## ATP synthase peripheral stalk subunit d, mitochondrial (Atp5pd), Mus musculus (entries 1 to 293 of 587)

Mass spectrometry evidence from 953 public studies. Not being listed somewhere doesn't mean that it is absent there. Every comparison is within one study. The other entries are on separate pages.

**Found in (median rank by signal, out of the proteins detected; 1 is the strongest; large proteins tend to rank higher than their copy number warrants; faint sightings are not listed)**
- liver-recruited macrophages | no. 33 of 4600 (1 study)
- gastric epithelial cells | no. 35 of 4400 (1 study)
- right ventricle | no. 40 of 4800 (4 studies, 31 to 65)
- intestinal epithelial cells | no. 54 of 7300 (1 study)
- Purkinje cells | no. 35 of 2600 (1 study)
- frontal cortex | no. 47 of 4200 (3 studies, 42 to 980)
- left ventricle | no. 52 of 4700 (6 studies, 26 to 91)
- heart | no. 45 of 3400 (38 studies, middle half 31 to 63)
- colon epithelial cells | no. 69 of 4700 (5 studies, 56 to 580)
- heart infarct border zone | no. 66 of 2900 (1 study)
- heart left ventricle | no. 62 of 2500 (8 studies, middle half 56 to 110)
- hepatoma cells | no. 120 of 8600 (1 study)
- intestine | no. 110 of 7600 (3 studies, 55 to 320)
- colon epithelium (Mus musculus with Citrobacter rodentium) | no. 100 of 6300 (1 study)
- splenic red pulp macrophages | no. 110 of 6400 (1 study)
- Renca cells | no. 41 of 920 (1 study)
- MIN6 cells | no. 100 of 5600 (2 studies, 96 to 110)
- kidney | no. 98 of 4800 (26 studies, middle half 55 to 120)
- mixed forebrain culture | no. 82 of 3300 (1 study)
- cardiac outflow tract | no. 120 of 6200 (1 study)
- pancreatic epithelial cells | no. 110 of 5400 (1 study)
- hepatocytes | no. 95 of 3900 (5 studies, 8 to 430)
- pancreatic cancer cells | no. 140 of 7100 (1 study)
- soleus muscle | no. 85 of 2700 (9 studies, middle half 70 to 95)
- renal proximal tubule cells | no. 75 of 2000 (1 study)
- pancreatic cancer organoids | no. 120 of 5100 (1 study)
- left atrium | no. 120 of 5300 (2 studies, 100 to 140)
- circle of Willis | no. 110 of 4000 (1 study)
- diaphragm | no. 130 of 6100 (1 study)
- extensor digitorum longus muscle | no. 100 of 3400 (2 studies, 71 to 130)
- skeletal muscle fibers | no. 67 of 1500 (3 studies, 51 to 400)
- neural retina | no. 140 of 6200 (2 studies, 83 to 200)
- right atrium | no. 130 of 5500 (2 studies, 110 to 160)
- kidney tubules | no. 140 of 6100 (2 studies, 110 to 170)
- skeletal muscle | no. 100 of 3200 (17 studies, middle half 77 to 140)
- intestinal crypts | no. 110 of 3800 (2 studies, 39 to 190)
- hippocampal CA pyramidal cell layer | no. 120 of 3800 (1 study)
- cardiomyocytes | no. 77 of 1600 (4 studies, 38 to 150)
- striatum | no. 130 of 4600 (10 studies, middle half 110 to 180)
- quadriceps muscle | no. 110 of 3100 (3 studies, 73 to 160)
- spinal cord | no. 110 of 3300 (6 studies, 79 to 230)
- CGR8 cells | no. 160 of 6000 (1 study)
- gonadal white adipocytes | no. 180 of 7600 (1 study)
- cerebellum | no. 130 of 3600 (11 studies, middle half 90 to 240)
- tibialis anterior muscle | no. 92 of 1900 (4 studies, 66 to 100)
- hippocampus | no. 140 of 4100 (49 studies, middle half 110 to 230)
- hypothalamus | no. 140 of 3900 (9 studies, middle half 120 to 150)
- motor cortex | no. 100 of 2100 (1 study)
- spinal cord stem cell cultures | no. 160 of 4900 (1 study)
- intestinal organoids | no. 150 of 4600 (3 studies, 140 to 190)
- cortical GFP-negative cells | no. 140 of 3900 (2 studies, 120 to 160)
- astrocytes | no. 190 of 6800 (2 studies, 48 to 330)
- plantaris muscle | no. 40 of 300 (1 study)
- cultured hippocampal neurons | no. 160 of 4400 (1 study)
- brain endothelial cells | no. 140 of 3700 (6 studies, 35 to 580)
- cortical neurons | no. 170 of 4900 (9 studies, middle half 120 to 220)
- brain | no. 160 of 4400 (43 studies, middle half 120 to 270)
- prefrontal cortex | no. 190 of 5600 (4 studies, 160 to 420)
- cerebral microvessels | no. 120 of 2300 (1 study)
- suprachiasmatic nucleus | no. 97 of 1500 (1 study)
- pancreatic islets | no. 190 of 5500 (7 studies, 120 to 630)
- hematopoietic progenitor cells | no. 210 of 6600 (1 study)
- gastrocnemius muscle | no. 120 of 2300 (8 studies, middle half 96 to 140)
- liver | no. 170 of 4500 (95 studies, middle half 140 to 270)
- stomach | no. 230 of 7700 (3 studies, 76 to 250)
- small intestine epithelium | no. 170 of 4200 (2 studies, 110 to 240)
- kidney cortex | no. 110 of 1700 (2 studies)
- bone marrow-derived dendritic cells (Mus musculus with Murine coronavirus) | no. 140 of 2600 (1 study)
- primary myoblasts | no. 190 of 5000 (2 studies, 110 to 270)
- corpus callosum | no. 190 of 5100 (2 studies, 180 to 200)
- ventral mesencephalon | no. 100 of 1500 (1 study)
- muscle | no. 160 of 3500 (3 studies, 120 to 240)
- small intestine | no. 210 of 6000 (2 studies, 150 to 270)
- colon enterocytes | no. 110 of 1500 (1 study)
- dentate gyrus granule cell layer | no. 170 of 3700 (1 study)
- cortical cultures (Mus musculus with Human alphaherpesvirus 1) | no. 180 of 4100 (1 study)
- primary hepatocytes | no. 200 of 4900 (2 studies, 44 to 350)
- olfactory bulb | no. 170 of 3600 (3 studies, 73 to 900)
- peritoneal macrophages | no. 230 of 6800 (1 study)
- oocytes and preimplantation embryos | no. 150 of 2600 (1 study)
- cecum | no. 190 of 4200 (1 study)
- cortical cultures | no. 150 of 2700 (2 studies, 140 to 160)
- rectus femoris muscle | no. 150 of 2700 (1 study)
- osteoclasts | no. 170 of 3400 (1 study)
- large intestine | no. 260 of 7300 (1 study)
- caudate putamen | no. 120 of 1500 (1 study)
- Y1 cells | no. 180 of 3400 (1 study)
- medial forebrain bundle | no. 120 of 1500 (1 study)
- Neuro-2a cells | no. 220 of 5200 (4 studies, 68 to 370)
- reprogrammed hepatocytes | no. 190 of 3800 (1 study)
- small cell lung cancer cells | no. 240 of 5700 (1 study)
- dorsal root ganglion | no. 280 of 7900 (3 studies, 250 to 360)
- cultured microglia | no. 270 of 7000 (1 study)
- pancreas | no. 270 of 7000 (3 studies, 240 to 540)
- sperm | no. 210 of 4200 (3 studies, 110 to 260)
- sublingual gland | no. 200 of 3900 (1 study)
- cortico-hippocampal neurons | no. 200 of 3800 (1 study)
- submandibular gland | no. 200 of 3900 (1 study)
- cortical neurons (Mus musculus with West Nile virus) | no. 230 of 4800 (1 study)
- colon absorptive progenitor cells | no. 130 of 1600 (1 study)
- gonadal adipose tissue | no. 270 of 6400 (1 study)
- subcutaneous white adipose tissue | no. 260 of 6100 (3 studies, 210 to 280)
- colon | no. 200 of 3400 (11 studies, middle half 190 to 250)
- microglia | no. 250 of 5600 (10 studies, middle half 180 to 430)
- cerebral cortex | no. 230 of 4400 (16 studies, middle half 88 to 430)
- retina | no. 190 of 3000 (16 studies, middle half 140 to 280)
- kidney glomerulus | no. 330 of 8800 (1 study)
- spinal cord neural stem cells | no. 260 of 5400 (1 study)
- brainstem | no. 200 of 3300 (1 study)
- ventral tegmental area | no. 210 of 3200 (1 study)
- muscle-tendon junction | no. 210 of 3400 (1 study)
- cortex | no. 180 of 2500 (5 studies, 120 to 500)
- calvarial osteoblasts | no. 260 of 4800 (1 study)
- flexor digitorum brevis muscle | no. 150 of 1700 (1 study)
- dentate gyrus | no. 230 of 3800 (2 studies, 140 to 310)
- primary neurons | no. 260 of 5000 (2 studies, 150 to 380)
- C2C12 myotubes | no. 230 of 3700 (4 studies, 99 to 410)
- thymus | no. 330 of 7800 (3 studies, 230 to 440)
- trachea | no. 140 of 1300 (1 study)
- hippocampal neurons | no. 330 of 7300 (2 studies, 140 to 520)
- spleen B cells | no. 300 of 5900 (2 studies, 260 to 340)
- mast cells | no. 320 of 6600 (1 study)
- back skin | no. 230 of 3600 (1 study)
- embryonic cerebral cortex | no. 310 of 6200 (2 studies, 270 to 340)
- thalamus | no. 280 of 5200 (2 studies, 100 to 460)
- lung fibroblasts | no. 330 of 7100 (1 study)
- Hoxb8-derived macrophages | no. 290 of 5100 (2 studies, 140 to 430)
- colon crypt stem cells | no. 160 of 1600 (1 study)
- spleen | no. 340 of 7000 (10 studies, middle half 270 to 380)
- leukemia stem cells | no. 320 of 6100 (2 studies, 250 to 390)
- γδT17 cells | no. 320 of 6100 (1 study)
- pulmonary artery smooth muscle cells | no. 200 of 2200 (1 study)
- triceps brachii muscle | no. 190 of 2000 (1 study)
- proximal colon | no. 330 of 5900 (1 study)
- TtT/GF cells | no. 190 of 2000 (1 study)
- cone photoreceptors | no. 140 of 1100 (1 study)
- nucleus accumbens | no. 180 of 1700 (4 studies, 130 to 350)
- colon (Mus musculus with Citrobacter rodentium) | no. 300 of 4700 (1 study)
- abscess interface (Mus musculus with Staphylococcus aureus) | no. 200 of 2200 (1 study)
- neural stem cells | no. 260 of 3600 (4 studies, 140 to 600)
- bone marrow inflammatory monocytes | no. 360 of 6700 (1 study)
- Hoxb8-derived neutrophils | no. 280 of 3900 (1 study)
- Hepa 1-6 cells | no. 390 of 7800 (1 study)
- distal colon | no. 340 of 6000 (1 study)
- GT1-7 cells | no. 270 of 3700 (1 study)
- bone marrow-derived dendritic cells | no. 240 of 2900 (2 studies, 120 to 360)
- immortalized bone marrow-derived macrophages | no. 300 of 4400 (5 studies, 230 to 1200)
- forearm bone | no. 360 of 6400 (1 study)
- E0771 cells | no. 350 of 6000 (1 study)
- alveolar macrophages | no. 290 of 4000 (1 study)
- ovary | no. 380 of 6900 (2 studies, 350 to 420)
- activated T cells | no. 220 of 2300 (1 study)
- spermatocytes | no. 390 of 7000 (1 study)
- pelvis | no. 360 of 6100 (1 study)
- marginal zone B cells | no. 320 of 4900 (1 study)
- splenic marginal zone B cells | no. 330 of 4900 (1 study)
- pre-B cells | no. 260 of 3000 (2 studies, 200 to 310)
- bEnd.3 cells | no. 350 of 5300 (2 studies, 230 to 460)
- hippocampal graft (Homo sapiens with Mus musculus) | no. 420 of 7600 (1 study)
- bone marrow pro/pre-B cells | no. 310 of 4200 (1 study)
- epididymal white adipose tissue | no. 330 of 4800 (5 studies, 180 to 1500)
- J774A.1 cells | no. 270 of 3200 (2 studies, 120 to 420)
- Hoxb8 progenitor cells | no. 330 of 4800 (1 study)
- AML12 cells | no. 310 of 4100 (3 studies, 260 to 900)
- J774A.1 cells (Mus musculus with Mycobacterium smegmatis) | no. 100 of 430 (1 study)
- prostate | no. 270 of 3100 (2 studies, 240 to 300)
- activated B cells | no. 430 of 7800 (2 studies, 310 to 540)
- lung adenocarcinoma cells | no. 360 of 5500 (1 study)
- medial prefrontal cortex | no. 240 of 2400 (1 study)
- preosteoclasts | no. 370 of 5600 (1 study)
- aortic root | no. 240 of 2400 (1 study)
- EpH4 cells | no. 210 of 1800 (1 study)
- round spermatids | no. 390 of 6100 (2 studies, 360 to 420)
- glomerulus | no. 330 of 4200 (5 studies, 65 to 510)
- LM3 cells | no. 390 of 5800 (1 study)
- Hoxb8-FL cells | no. 260 of 2600 (1 study)
- glomeruli | no. 510 of 9700 (1 study)
- NIH-3T3 cells | no. 350 of 4600 (8 studies, middle half 330 to 420)
- forepaw | no. 300 of 3500 (1 study)
- cancer-associated fibroblasts | no. 380 of 5500 (1 study)
- cecal submucosal edema | no. 240 of 2100 (1 study)
- pericytes | no. 370 of 5000 (1 study)
- cortical astrocytes | no. 180 of 1200 (1 study)
- pluripotent stem cells | no. 440 of 7000 (1 study)
- kidney abscess (Mus musculus with Staphylococcus aureus) | no. 240 of 2100 (1 study)
- preCFU-E bone marrow progenitors | no. 350 of 4400 (1 study)
- embryonic stem cells | no. 380 of 4900 (26 studies, middle half 320 to 500)
- KP-1 cells | no. 320 of 3600 (1 study)
- spermatogonia | no. 420 of 5900 (2 studies, 400 to 440)
- BV-2 cells | no. 420 of 6000 (5 studies, 120 to 550)
- retinal progenitor cells | no. 380 of 4700 (1 study)
- forebrain | no. 380 of 4700 (2 studies, 260 to 500)
- sciatic nerve | no. 450 of 6400 (5 studies, 320 to 620)
- immortalized macrophages | no. 330 of 3400 (2 studies, 160 to 500)
- Ba/F3 cells | no. 400 of 4900 (3 studies, 200 to 520)
- hippocampal slice culture | no. 240 of 1800 (1 study)
- BMA3.1A7 cells | no. 420 of 5500 (1 study)
- B cells | no. 440 of 6000 (3 studies, 300 to 2000)
- kidney (Mus musculus with Mouse kidney parvovirus) | no. 260 of 2100 (1 study)
- CD8+ T cells | no. 480 of 6500 (15 studies, middle half 380 to 640)
- CD4+ T cells | no. 460 of 6100 (9 studies, middle half 370 to 640)
- MutuDC cells | no. 480 of 6400 (1 study)
- lung | no. 440 of 5400 (20 studies, middle half 340 to 870)
- colon secretory progenitor cells | no. 200 of 1100 (1 study)
- embryo head | no. 520 of 7400 (1 study)
- CT26 cells | no. 280 of 2100 (1 study)
- colonic mucus | no. 240 of 1500 (1 study)
- gonadal white adipose tissue | no. 200 of 1000 (1 study)
- fibroblasts | no. 490 of 6400 (2 studies, 350 to 630)
- blastocyst | no. 400 of 4200 (5 studies, 290 to 680)
- granulosa cells | no. 350 of 3200 (1 study)
- jejunum | no. 420 of 4500 (4 studies, 230 to 1600)
- aorta | no. 380 of 3600 (5 studies, 160 to 520)
- tendon | no. 380 of 3600 (1 study)
- brown adipose tissue | no. 420 of 4300 (11 studies, middle half 320 to 510)
- somatosensory cortex | no. 100 of 250 (1 study)
- fetal liver HSPCs | no. 400 of 3800 (1 study)
- naive CD4+ T cells | no. 310 of 2300 (2 studies, 310 to 320)
- peritoneal exudate cells | no. 450 of 4700 (1 study)
- middle cerebral artery | no. 210 of 1100 (1 study)
- bone marrow-derived macrophages | no. 390 of 3600 (13 studies, middle half 300 to 590)
- Pfa1 cells | no. 420 of 4100 (1 study)
- anterior presomitic mesoderm | no. 570 of 7500 (1 study)
- AML cells | no. 500 of 5600 (1 study)
- ileum | no. 260 of 1600 (3 studies, 220 to 510)
- somites | no. 580 of 7500 (1 study)
- blood progenitor cells | no. 610 of 8300 (1 study)
- Th17 cells | no. 450 of 4600 (2 studies, 330 to 580)
- posterior presomitic mesoderm | no. 580 of 7400 (1 study)
- NCU10K cells | no. 400 of 3600 (1 study)
- gastruloids | no. 480 of 5000 (1 study)
- neuroblastoma tumor | no. 610 of 8200 (2 studies, 280 to 950)
- spleen T cells | no. 400 of 3300 (1 study)
- liver sinusoidal endothelial cells | no. 560 of 6500 (1 study)
- LSK hematopoietic stem and progenitor cells | no. 270 of 1500 (1 study)
- visceral adipose tissue | no. 550 of 6300 (2 studies, 340 to 770)
- pancreatic beta cells | no. 360 of 2700 (2 studies, 34 to 690)
- IMG microglial cells | no. 610 of 7700 (2 studies, 540 to 690)
- activated splenocytes | no. 500 of 5000 (1 study)
- cytotoxic T cells | no. 570 of 6600 (5 studies, 430 to 650)
- embryonic fibroblasts | no. 490 of 4800 (26 studies, middle half 340 to 630)
- reticulocytes | no. 320 of 2000 (1 study)
- femur | no. 430 of 3700 (2 studies, 360 to 510)
- head | no. 550 of 5800 (1 study)
- T cells | no. 510 of 5100 (4 studies, 400 to 540)
- RIL-175 cells | no. 320 of 1900 (1 study)
- peritoneal mast cells | no. 500 of 4700 (1 study)
- calvaria | no. 500 of 4600 (1 study)
- bone marrow monocytes | no. 480 of 4100 (1 study)
- MPC3 cells | no. 380 of 2500 (1 study)
- preMegE bone marrow progenitors | no. 490 of 4200 (1 study)
- type II pneumocytes | no. 310 of 1600 (1 study)
- Paneth cells | no. 520 of 4600 (1 study)
- dorsal root ganglion macrophages | no. 340 of 1900 (1 study)
- Th2 cells | no. 660 of 7200 (2 studies, 540 to 790)
- bone marrow | no. 520 of 4400 (4 studies, 130 to 700)
- RAW264.7 cells | no. 490 of 3800 (6 studies, 190 to 680)
- muscle satellite cells | no. 410 of 2700 (1 study)
- Paneth cells (Mus musculus with Salmonella enterica) | no. 530 of 4600 (1 study)
- Pfa1 embryonic fibroblasts | no. 350 of 1900 (1 study)
- intestinal smooth muscle | no. 250 of 960 (1 study)
- bone marrow stromal cells | no. 230 of 800 (1 study)
- lung tumor | no. 580 of 5000 (2 studies, 480 to 670)
- ileum (Mus musculus with Schistosoma mansoni) | no. 270 of 1100 (1 study)
- subcutaneous adipose tissue | no. 640 of 6200 (2 studies, 610 to 680)
- bone marrow-derived macrophages (Mus musculus with Mycobacterium avium) | no. 380 of 2100 (1 study)
- colon tuft cells | no. 240 of 830 (1 study)
- splenic CD4+ T cells | no. 350 of 1700 (1 study)
- monocytic MDSCs | no. 370 of 1900 (1 study)
- iKras PDAC cells | no. 610 of 5100 (1 study)
- muscle stem cells | no. 660 of 5900 (2 studies, 140 to 1200)
- superior mesenteric artery | no. 430 of 2400 (1 study)
- adipose tissue | no. 710 of 6500 (1 study)
- testis | no. 660 of 5500 (8 studies, middle half 420 to 850)
- KPK cells | no. 540 of 3700 (1 study)
- embryo | no. 650 of 5400 (2 studies, 570 to 740)
- RAW264.7 cells (Mus musculus with Streptococcus suis) | no. 480 of 2800 (1 study)
- cardiac endothelial cells | no. 420 of 2100 (1 study)
- embryonic heart ventricle | no. 200 of 500 (1 study)
- spinal cord macrophages | no. 840 of 8400 (1 study)
- paw skin | no. 770 of 6900 (2 studies, 700 to 840)
- natural killer cells | no. 620 of 4600 (2 studies, 200 to 1100)
- skin | no. 480 of 2600 (4 studies, 300 to 680)
- oocytes | no. 560 of 3600 (5 studies, 210 to 1400)
- B16 cells | no. 720 of 5600 (1 study)
- lymph node fibroblastic reticular cells | no. 510 of 2800 (1 study)
- 3T3-L1 adipocytes | no. 530 of 3000 (1 study)
- kidney medullary cells | no. 630 of 4200 (1 study)
- lens | no. 540 of 3100 (2 studies, 460 to 610)
- small mesenteric artery | no. 320 of 1100 (1 study)
- seminal vesicle | no. 240 of 560 (1 study)
- tail tendon | no. 480 of 2300 (1 study)
- skin fibroblasts | no. 740 of 5400 (1 study)